Rattus norvegicus Gad2 Glutamate decarboxylase 2 [Q05683]

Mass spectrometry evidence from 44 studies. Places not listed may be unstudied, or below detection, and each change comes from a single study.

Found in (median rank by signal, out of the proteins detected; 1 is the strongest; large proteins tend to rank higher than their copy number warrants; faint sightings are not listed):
nucleus accumbens: no. 230 of 5900 (2 studies, 170 to 280)
lateral septum: no. 380 of 3800 (1 study)
neocortex: no. 360 of 3300 (1 study)
medial amygdala: no. 430 of 4500 (1 study)
brain: no. 410 of 3200 (9 studies, middle half 360 to 670)
spinal dorsal horn: no. 310 of 1700 (1 study)
hippocampus: no. 480 of 4000 (11 studies, middle half 380 to 540)
medial prefrontal cortex: no. 570 of 4500 (1 study)
cortical neurons: no. 760 of 4700 (1 study)
cerebral cortex: no. 700 of 3900 (1 study)
frontal cortex: no. 880 of 5800 (2 studies, 780 to 980)
retina: no. 440 of 690 (1 study)
visual cortex: no. 770 of 1900 (1 study)
spinal cord: no. 1500 of 5500 (4 studies, 500 to 3900)
cerebellar white matter: no. 1600 of 4900 (1 study)
cerebellum molecular layer: no. 1800 of 5100 (1 study)
neurointermediate lobe of pituitary: no. 2400 of 7400 (2 studies, 2200 to 2500)

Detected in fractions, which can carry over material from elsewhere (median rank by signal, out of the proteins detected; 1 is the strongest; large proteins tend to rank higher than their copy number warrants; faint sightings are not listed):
cultured neurons, membranes: no. 180 of 2300 (1 study)
hippocampus, synaptoneurosomes: no. 400 of 3800 (1 study)
brain, synaptic vesicles: no. 360 of 2300 (2 studies, 340 to 380)
hippocampus, synaptosomes: no. 380 of 2100 (1 study)
prefrontal cortex, synaptosomes: no. 440 of 1800 (1 study)
frontal cortex, synaptosomes: no. 870 of 6700 (1 study)
striatum, membranes: no. 570 of 2400 (1 study)

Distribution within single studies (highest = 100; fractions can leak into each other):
brain 100

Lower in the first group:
Staufen2 knockdown vs control shRNA — cultured cortical neurons of rat — 1.6x (n=4)

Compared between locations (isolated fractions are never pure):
synaptic vesicle fraction vs synaptosome fraction — Rattus norvegicus brain — 1.9x lower (n=3)
brain vs liver — Rattus norvegicus — quantified only in brain (n=3)
liver vs brain — Rattus norvegicus — quantified only in brain (n=8, technical repeats)